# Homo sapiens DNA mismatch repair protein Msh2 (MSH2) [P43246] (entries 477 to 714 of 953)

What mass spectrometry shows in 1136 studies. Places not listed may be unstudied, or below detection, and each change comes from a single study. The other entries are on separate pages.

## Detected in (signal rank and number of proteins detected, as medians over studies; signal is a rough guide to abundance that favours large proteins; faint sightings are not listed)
- skull; no. 1700 of 4200 (2 studies, 1600 to 1700)
- HFF-1 cells (Homo sapiens with Human betaherpesvirus 5); no. 1800 of 5100 (1 study)
- transplanted colon organoids; no. 1800 of 4700 (1 study)
- memory T cells; no. 1900 of 5500 (1 study)
- liver; no. 1900 of 5100 (9 studies, middle half 1700 to 3600)
- ACH-3P cells; no. 1300 of 2600 (1 study)
- H292 cells; no. 1100 of 1700 (1 study)
- EGI-1 cells; no. 2000 of 5800 (1 study)
- bone marrow mesenchymal stem cells; no. 1900 of 5500 (2 studies, 1100 to 2700)
- HK-2 cells; no. 1800 of 4600 (2 studies, 1500 to 2100)
- AMO-1 cells; no. 1600 of 3900 (2 studies, 1600 to 1700)
- SU-DIPGXIII cells; no. 1300 of 2600 (1 study)
- blastocyst; no. 2000 of 5800 (1 study)
- triple-negative breast cancer cells; no. 1300 of 2300 (1 study)
- SK-OV-3 cells; no. 1700 of 4400 (4 studies, 1200 to 2300)
- cardiac microtissue; no. 1500 of 3300 (1 study)
- induced regulatory T cells; no. 1600 of 3500 (1 study)
- N/TERT keratinocytes; no. 1800 of 4700 (1 study)
- lung; no. 2300 of 7300 (4 studies, 1100 to 3600)
- skull bone marrow; no. 1800 of 4300 (1 study)
- PL45 cells; no. 1300 of 2500 (1 study)
- ovarian tumor; no. 2300 of 7300 (3 studies, 1000 to 2400)
- colon cancer cells; no. 2100 of 6100 (1 study)
- astrocytes; no. 1700 of 4000 (2 studies, 600 to 2800)
- HUVEC; no. 2100 of 6300 (6 studies, 130 to 2900)
- ovarian carcinoma; no. 1800 of 4400 (1 study)
- AGS cells; no. 2000 of 5300 (3 studies, 1500 to 2000)
- jejunal enteroids; no. 2300 of 6700 (1 study)
- skin; no. 1900 of 5000 (4 studies, 1300 to 3300)
- valve interstitial cells; no. 2400 of 7600 (1 study)
- teratoma; no. 1600 of 3400 (1 study)
- EBC-1 cells; no. 2000 of 5000 (2 studies, 1800 to 2100)
- brain microvascular endothelial cells; no. 1900 of 4900 (5 studies, 1400 to 2300)
- NCI-H1650 cells; no. 1600 of 3300 (1 study)
- pancreas; no. 2200 of 6200 (3 studies, 2100 to 3600)
- OV231 cells; no. 2400 of 7200 (1 study)
- VCaP cells; no. 2200 of 6300 (2 studies, 1900 to 2500)
- intrahepatic cholangiocarcinoma cell lines; no. 1400 of 2700 (1 study)
- pancreatic tumor; no. 2600 of 8200 (2 studies, 2400 to 2700)
- exocrine pancreas parenchyma; no. 2200 of 5900 (1 study)
- cardiac organoids; no. 2000 of 5200 (2 studies, 1900 to 2100)
- ABC-1 cells; no. 1600 of 3300 (1 study)
- trophectoderm stem cells; no. 1600 of 3000 (1 study)
- QH cells; no. 1700 of 3500 (1 study)
- KM12SM cells; no. 2300 of 6700 (1 study)
- NCI-H292 cells; no. 1300 of 2000 (1 study)
- Hs 766T cells; no. 1400 of 2400 (2 studies, 1200 to 1600)
- ascending colon; no. 1400 of 2300 (1 study)
- breast cell lines; no. 1400 of 2300 (1 study)
- hepatocyte spheroids; no. 1700 of 3700 (1 study)
- H1688 cells; no. 1300 of 2200 (1 study)
- hepatic progenitor cells; no. 1700 of 3400 (1 study)
- urothelial tumor cells; no. 1800 of 3700 (1 study)
- A549-ACE2 cells (Homo sapiens with Severe acute respiratory syndrome-related coronavirus); no. 2200 of 5700 (1 study)
- KGN cells; no. 1900 of 4100 (3 studies, 1800 to 3200)
- BeWo b30 cells; no. 1900 of 4000 (1 study)
- aortic smooth muscle cells; no. 2100 of 5300 (1 study)
- HFF-1 cells; no. 2200 of 5400 (3 studies, 1800 to 3000)
- colorectal tumor; no. 2100 of 5100 (4 studies, 1800 to 2900)
- HFE145 cells; no. 1400 of 2400 (1 study)
- kidney tubulointerstitium; no. 2500 of 6800 (1 study)
- esophagus; no. 2300 of 5800 (3 studies, 1100 to 2400)
- SK-BR-3 cells; no. 2200 of 5600 (3 studies, 720 to 3200)
- intestinal epithelial cell monolayers; no. 2200 of 5500 (1 study)
- monocytes (Homo sapiens with Zika virus); no. 1600 of 2800 (1 study)
- THP-1 macrophages; no. 2200 of 5500 (7 studies, 930 to 3800)
- KARPAS-45 cells; no. 1700 of 3400 (1 study)
- monocytes; no. 1600 of 2800 (1 study)
- 1411H cells; no. 1400 of 2100 (1 study)
- HFFF2 cells; no. 2500 of 6700 (1 study)
- H1975 cells; no. 1700 of 3000 (1 study)
- HBLAK cells; no. 1500 of 2400 (1 study)
- head and neck squamous cell carcinoma tumor; no. 3000 of 9200 (1 study)
- CFPAC-1 cells; no. 1400 of 2100 (1 study)
- heart; no. 1600 of 2800 (1 study)
- PANC-1 and stellate cell co-culture; no. 1400 of 2000 (1 study)
- umbilical cord blood; no. 1500 of 2200 (1 study)
- skin tumor; no. 2600 of 6500 (1 study)
- adrenal gland; no. 2700 of 6900 (2 studies, 2200 to 3100)
- dermal fibroblasts; no. 2400 of 5400 (8 studies, middle half 2000 to 2600)
- paraganglioma; no. 1900 of 3500 (1 study)
- MKN cells; no. 1500 of 2200 (1 study)
- brain endothelial cells; no. 3000 of 8500 (1 study)
- H1944 cells; no. 1700 of 2700 (1 study)
- PEO1 cells; no. 2600 of 6300 (1 study)
- pancreatic islets; no. 2500 of 5800 (2 studies, 2300 to 2800)
- lung adenocarcinoma cells; no. 2800 of 7100 (2 studies, 1500 to 4100)
- pancreatic tumor epithelium; no. 1900 of 3200 (1 study)
- aortic endothelial cells; no. 2600 of 6100 (2 studies, 1900 to 3300)
- CD3+ T cells; no. 1900 of 3100 (1 study)
- pancreatic stroma; no. 2500 of 5300 (1 study)
- adipose-derived stem cells; no. 1900 of 3100 (1 study)
- liver sinusoidal endothelial cells; no. 2800 of 6800 (1 study)
- keratinocytes; no. 2200 of 4200 (4 studies, 1300 to 3100)
- DLD-1 cells; no. 2100 of 3800 (9 studies, middle half 1600 to 2200)
- iPSC-derived endothelial cells; no. 2800 of 6700 (1 study)
- granulosa cells; no. 2500 of 5200 (2 studies, 2100 to 2800)
- astrocytes (Homo sapiens with Human immunodeficiency virus 1 with Severe acute respiratory syndrome coronavirus 2); no. 2600 of 5600 (1 study)
- SF188 cells; no. 1800 of 2800 (1 study)
- HPB-ALL cells; no. 2000 of 3200 (1 study)
- lung tumor; no. 2600 of 5700 (4 studies, 1700 to 2900)
- nasal mucosa; no. 2200 of 4000 (1 study)
- ileum; no. 2100 of 3500 (1 study)
- differentiated neurons; no. 2000 of 3200 (1 study)
- dental pulp stem cells; no. 2400 of 4400 (1 study)
- exocrine pancreas; no. 2700 of 5800 (2 studies, 2600 to 2800)
- meninges; no. 2000 of 3100 (1 study)
- endometrium; no. 2300 of 4000 (1 study)
- high-grade glioma; no. 2100 of 3500 (2 studies, 1300 to 2900)
- soleus muscle; no. 2800 of 5800 (1 study)
- kidney cortex; no. 2900 of 6200 (1 study)
- dermal lymphatic endothelial cells; no. 2500 of 4600 (1 study)
- CD8+ T cell clones; no. 2000 of 2800 (1 study)
- endothelial colony forming cells; no. 3400 of 8300 (1 study)
- synovial membrane; no. 3100 of 7000 (1 study)
- induced hepatocytes; no. 2800 of 5900 (1 study)
- N/TERT-1 keratinocytes; no. 3100 of 6900 (1 study)
- H226 cells; no. 2100 of 3100 (1 study)
- white matter; no. 3100 of 6900 (1 study)
- iPSC-derived astrocytes; no. 3000 of 6800 (4 studies, 2200 to 4600)
- limbal epithelial stem cells; no. 2400 of 4100 (1 study)
- iPSC-derived macrophages; no. 3600 of 9100 (1 study)
- SK-MEL-239 cells; no. 2500 of 4700 (1 study)
- bronchoalveolar lavage fluid; no. 2500 of 4600 (1 study)
- olfactory neuroepithelial cells; no. 2000 of 2900 (1 study)
- iPSC-derived midbrain dopaminergic neurons; no. 3100 of 6800 (2 studies, 3000 to 3200)
- astrocytes (Homo sapiens with Severe acute respiratory syndrome coronavirus 2); no. 2800 of 5600 (1 study)
- 2-cell embryo; no. 3000 of 6100 (1 study)
- anterior lens capsule; no. 2800 of 5500 (1 study)
- LGG275 astrocytoma cells; no. 2800 of 5300 (1 study)
- Tig120 fibroblasts; no. 2300 of 3500 (1 study)
- kidney endothelial cells; no. 3600 of 8500 (1 study)
- nasal epithelium ALI culture; no. 2600 of 4300 (1 study)
- RCC4 cells; no. 3100 of 6300 (1 study)
- nasal epithelium ALI culture (Homo sapiens with Severe acute respiratory syndrome coronavirus 2); no. 2600 of 4300 (1 study)
- epidermis of skin equivalent; no. 2400 of 3700 (1 study)
- articular chondrocytes; no. 3400 of 7200 (1 study)
- prefrontal cortex; no. 3700 of 8500 (1 study)
- colon goblet cells; no. 3300 of 6800 (1 study)
- dentate gyrus; no. 2800 of 4900 (1 study)
- blood neutrophils; no. 2600 of 4100 (2 studies, 2200 to 3000)
- skin fibroblasts; no. 2700 of 4300 (6 studies, 1200 to 4100)
- cholangiocytes; no. 3600 of 7500 (1 study)
- germinal vesicle oocytes; no. 3200 of 6000 (1 study)
- kidney tubules; no. 2900 of 5000 (1 study)
- lung endothelial cells; no. 3900 of 8500 (1 study)
- intermediate monocytes; no. 2700 of 4100 (1 study)
- carotid atherosclerotic plaque; no. 2800 of 4400 (1 study)
- skeletal muscle; no. 3000 of 5100 (1 study)
- coronary artery endothelial cells; no. 2900 of 4800 (2 studies)
- BT40 cells; no. 2900 of 4600 (1 study)
- lung microvascular endothelial cells; no. 2900 of 4600 (1 study)
- hippocampal graft (Homo sapiens with Mus musculus); no. 3800 of 7600 (1 study)
- rectal cancer; no. 2700 of 4000 (1 study)
- monocyte-derived macrophages; no. 3500 of 6300 (2 studies, 3100 to 3800)
- umbilical vein endothelial cells; no. 3300 of 5600 (4 studies, 880 to 3600)
- patient-derived glioblastoma cells; no. 2800 of 4100 (1 study)
- colorectal adenoma; no. 3100 of 5200 (2 studies, 3100 to 3200)
- liver metastasis; no. 3700 of 7000 (1 study)
- IGROV1 cells; no. 3200 of 5200 (1 study)
- HCT-15 cells; no. 3500 of 5900 (2 studies, 2500 to 4400)
- pleura; no. 3400 of 5500 (1 study)
- brain; no. 3600 of 6300 (1 study)
- kidney; no. 3700 of 6400 (1 study)
- liver endothelial cells; no. 4200 of 8400 (1 study)
- myotubes; no. 3200 of 4800 (1 study)
- cardiac endothelial cells; no. 4300 of 8400 (1 study)
- tonsil; no. 3400 of 5000 (1 study)
- hepatocytes; no. 3400 of 4800 (2 studies, 3100 to 3600)
- microglia; no. 4100 of 7200 (1 study)
- liver spheroids; no. 3700 of 5900 (1 study)
- blood outgrowth endothelial cells; no. 4500 of 8300 (1 study)
- skin organoid epidermis; no. 4200 of 7100 (1 study)
- jejunal mucosa; no. 4100 of 6400 (1 study)
- proximal tubular epithelial cells; no. 4200 of 6400 (1 study)
- thoracic aorta; no. 4400 of 6800 (1 study)
- Jurkat cells; no. 4700 of 7500 (3 studies, 3300 to 5700)
- intestinal organoid monolayers (Homo sapiens with microbial community); no. 4300 of 6300 (1 study)
- organotypic epidermis; no. 4500 of 6700 (1 study)
- hepatic stellate cells; no. 4400 of 6400 (1 study)

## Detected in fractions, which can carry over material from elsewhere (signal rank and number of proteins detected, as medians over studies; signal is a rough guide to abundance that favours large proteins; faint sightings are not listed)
- cerebral cortex, microvessels; no. 150 of 6100 (1 study)
- fibroblasts, nucleus; no. 250 of 6600 (1 study)
- naive pluripotent stem cells, chromatin; no. 230 of 5600 (1 study)
- K562 cells, NP-40-soluble fraction; no. 240 of 5400 (1 study)
- fibroblasts, nucleus (Homo sapiens with Murine respirovirus); no. 270 of 6600 (1 study)
- REH cells, nucleus; no. 130 of 1400 (1 study)
- U2OS cells, nucleus; no. 210 of 3100 (1 study)
- Man-13 embryonic stem cells, culture medium; no. 200 of 2300 (1 study)
- HEK293 cells, soluble fraction; no. 380 of 4300 (1 study)
- SU-DHL-5 cells, chromatin; no. 360 of 3400 (1 study)
- OMM2.5 cells, extracellular vesicles; no. 260 of 1600 (1 study)
- BEAS-2B cells, nucleus; no. 400 of 3600 (1 study)
- Huh7 cells, cytoplasm; no. 540 of 5700 (1 study)
- kidney organoids, cellular fraction; no. 460 of 4100 (1 study)
- HL-60 cells, nucleus; no. 310 of 1900 (1 study)
- HEK293F cells, nucleus; no. 530 of 5100 (1 study)
- SHEP21N cells, membranes; no. 440 of 3200 (1 study)
- KBM-7 cells, chromatin; no. 460 of 3200 (1 study)
- BEL-1 cells, cell surface; no. 400 of 2300 (1 study)
- HCT116 cells, nucleus; no. 520 of 3500 (2 studies, 250 to 780)
- KOPN-8 cells, cell surface; no. 420 of 2100 (1 study)
- MCF7 cells, membrane and organelle fraction; no. 400 of 1800 (1 study)
- kidney organoids, extracellular matrix; no. 570 of 3500 (1 study)
- ARH-77 cells, cell surface; no. 480 of 2500 (1 study)
- RPMI 8226 cells, cell surface; no. 570 of 3400 (1 study)
- HEK293F cells, cytoplasm; no. 740 of 5700 (1 study)
- HEK293 cells, cytosol; no. 580 of 3500 (1 study)
- HEK293T cells, FUS droplets; no. 490 of 2400 (1 study)
- MIA PaCa-2 cells, membranes; no. 490 of 2300 (1 study)
- HEK293F cells, cytosol; no. 560 of 2900 (1 study)
- blood plasma, depleted of abundant proteins; no. 490 of 2200 (1 study)
- HEK293T cells, gel filtration complex fractions; no. 420 of 1500 (1 study)
- PC-3 cells, membranes; no. 720 of 4600 (1 study)
- AMO-1 cells, cell surface; no. 560 of 2600 (3 studies, 440 to 1000)
- SiHa cells, cytoplasm; no. 510 of 2200 (1 study)
- Jurkat cells, nucleus; no. 490 of 1900 (1 study)
- HEK293 cells, nucleoplasm; no. 700 of 3700 (2 studies, 600 to 800)
- Huh7 cells, nucleus; no. 750 of 4200 (1 study)
- REH cells, cell surface; no. 550 of 2300 (1 study)
- HEK293T cells, microsomes; no. 930 of 6400 (1 study)
- HEK293 cells, chromatin; no. 800 of 4500 (1 study)
- HEK293 cells, Sarkosyl-soluble fraction; no. 730 of 3300 (1 study)
- LAPC-4 cells, extracellular vesicles; no. 940 of 5600 (1 study)
- HBEC34-KT cells, culture medium; no. 900 of 5000 (1 study)
- HEK293T cells, REEP5-positive ER membrane vesicles; no. 780 of 3700 (1 study)
- SEM cells, cell surface; no. 630 of 2400 (1 study)
- TOM-1 cells, cell surface; no. 630 of 2300 (1 study)
- HD-MB03 cells, nucleus; no. 610 of 2200 (1 study)
- HEK293F cells, sucrose cushion pellet; no. 590 of 2000 (1 study)
- BV-173 cells, cell surface; no. 670 of 2500 (1 study)
- U2OS cells, mitochondria; no. 630 of 2100 (1 study)
- PNT2 cells, membranes; no. 780 of 3000 (1 study)
- iPSC-derived cortical neurons, insoluble fraction; no. 820 of 3200 (1 study)
- IMR-90 cells, insoluble fraction; no. 1200 of 7300 (1 study)
- rhabdomyosarcoma cells, membranes; no. 960 of 4500 (1 study)
- NCCIT cells, membranes; no. 860 of 3400 (1 study)
- L363 cells, cell surface; no. 820 of 3000 (1 study)
- MDA-MB-231 cells, nucleus; no. 1100 of 4600 (1 study)